# Gastrin-releasing peptide (GRP) in Homo sapiens

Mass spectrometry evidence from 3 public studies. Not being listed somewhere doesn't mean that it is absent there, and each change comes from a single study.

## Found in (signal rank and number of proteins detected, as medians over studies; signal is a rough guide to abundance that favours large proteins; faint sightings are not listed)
TT cells [rank 4100 of 8100 (1 study)]
Ewing sarcoma cells [rank 4500 of 7300 (1 study)]

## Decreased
human NCI-H510 small cell lung cancer cells with doxycycline-inducible ONECUT2; ONECUT2 induction with doxycycline vs uninduced: 3.4-fold (n=4)